## XTH4 Xyloglucan endotransglucosylase/hydrolase protein 4, Arabidopsis thaliana

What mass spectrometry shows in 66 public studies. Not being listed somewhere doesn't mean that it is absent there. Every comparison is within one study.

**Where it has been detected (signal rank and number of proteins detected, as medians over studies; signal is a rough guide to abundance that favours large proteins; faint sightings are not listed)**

cell suspension culture  no. 310 of 4800 (1 study)
shoot  no. 310 of 4100 (6 studies, 200 to 490)
whole plant  no. 570 of 4600 (5 studies, 480 to 2400)
rosette  no. 430 of 2500 (5 studies, 360 to 1000)
seedling  no. 530 of 3800 (18 studies, middle half 380 to 940)
cultured cells  no. 570 of 3500 (3 studies, 560 to 820)
root  no. 780 of 6600 (5 studies, 310 to 1500)
leaf trichomes  no. 330 of 940 (1 study)
leaf  no. 500 of 1800 (13 studies, middle half 370 to 650)
embryo  no. 580 of 1900 (1 study)
leaf epidermis  no. 1000 of 3700 (1 study)
seedling (Arabidopsis thaliana with Actinacidiphila cocklensis)  no. 940 of 2400 (1 study)
leaf epidermis (Arabidopsis thaliana with Fusarium graminearum)  no. 1200 of 3600 (1 study)
seedling (Arabidopsis thaliana with Actinacidiphila bryophytorum)  no. 990 of 2400 (1 study)

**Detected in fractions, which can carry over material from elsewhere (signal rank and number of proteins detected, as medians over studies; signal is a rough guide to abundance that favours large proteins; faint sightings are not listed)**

hypocotyl, membranes  no. 48 of 910 (1 study)
rosette, apoplast  no. 49 of 820 (1 study)
leaf nuclei, nuclear extract  no. 76 of 1600 (1 study)
leaf apoplast, apoplastic fluid  no. 78 of 1400 (2 studies, 6 to 150)
leaf apoplast, apoplastic fluid (Arabidopsis thaliana with Albugo candida)  no. 110 of 2000 (1 study)
leaf apoplast, apoplastic fluid (Arabidopsis thaliana with Albugo laibachii)  no. 110 of 2000 (1 study)
leaf, cell wall  no. 250 of 2300 (1 study)
chloroplasts  no. 890 of 3700 (1 study)
root, plasma membrane  no. 1400 of 4800 (1 study)

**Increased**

phosphate vs phosphite, in Arabidopsis thaliana suspension cell cultures: 3.4× (n=4)
YFP-AFP2 overexpression vs dwa1 dwa2 double mutant, both in dwa1 dwa2 background, in dry seeds of Arabidopsis thaliana: quantified only in YFP-AFP2 dwa1 dwa2 (n=3)
imbibed (48 h) vs after-ripened seeds, monosomal fraction, in seeds of Arabidopsis thaliana accession Col-0: 4.9× (n=3)

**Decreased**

phosphate vs phosphate-starved, in Arabidopsis thaliana suspension cell cultures: 1.7× (n=4)
phosphite vs phosphate-starved, in Arabidopsis thaliana suspension cell cultures: 5.9× (n=4)
ciaf1-1 mutant vs wild type Col-0, in leaves of mature rosette of Arabidopsis thaliana: 1.4× (n=2)
hypk-3 mutant vs wild type, in leaves of Arabidopsis thaliana plants: 1.7× (n=3)
amiNAA10 knockdown vs wild type, in leaves of Arabidopsis thaliana: 2.4× (n=3)
pNHP1 line vs wild type, in leaves of 28-day-old Arabidopsis thaliana plants: 2.1× (n=3)
pNHP2 line vs wild type, in leaves of 28-day-old Arabidopsis thaliana plants: 2× (n=3)
proUBQ10::sfGFP-MfnG (OMY-producing) vs wild type, in roots of 14-day-old Arabidopsis thaliana seedlings grown on MS Gelzan plates: 2.2× (n=3)
48 h white light vs 0 h (etiolated), in whole seedlings of Arabidopsis thaliana Col-0 grown 3 days in the dark: 1.6× (n=3)
72 h white light vs 0 h (etiolated), in whole seedlings of Arabidopsis thaliana Col-0 grown 3 days in the dark: 2× (n=3)
96 h white light vs 0 h (etiolated), in whole seedlings of Arabidopsis thaliana Col-0 grown 3 days in the dark: 2.5× (n=3)
150 mM NaCl for 2 days vs untreated, in Col-0, in seedlings of Arabidopsis thaliana Col-0: 2.8× (n=3)
rof1 rof2 double mutant vs wild type, both at 22 °C, in rof1 rof2 double mutant Arabidopsis thaliana seedlings vs wild-type Arabidopsis thaliana seedlings: 3.1× (n=3)
cycloheximide (24 h) vs no cycloheximide (24 h), wild type, in 15-day-old Arabidopsis thaliana Col-0 seedlings grown on MS agar with 1% sucrose: 1.8× (n=5)
var1-1 mutant vs wild type, under cold stress at 12 °C, in whole Arabidopsis thaliana plants: 2.7× (n=3)
carbon starvation vs control with carbon, in Arabidopsis thaliana Col-0 plants: 1.9× (n=4)
nitrogen starvation vs control with nitrogen, in Arabidopsis thaliana Col-0 plants: 13× (n=4)
carbon starvation vs control with carbon, in atg5 knockout, in Arabidopsis thaliana plants: 4.8× (n=4)
nitrogen starvation vs control with nitrogen, in atg5 knockout, in Arabidopsis thaliana plants: 9.1× (n=4); this study has 3 more such comparisons

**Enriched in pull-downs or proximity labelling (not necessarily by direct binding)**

AtMC3-GFP pull-down vs wild-type (no GFP) pull-down, both well-watered, in anti-GFP pull-downs from 3-week-old Arabidopsis thaliana plants: 3.5× (n=4)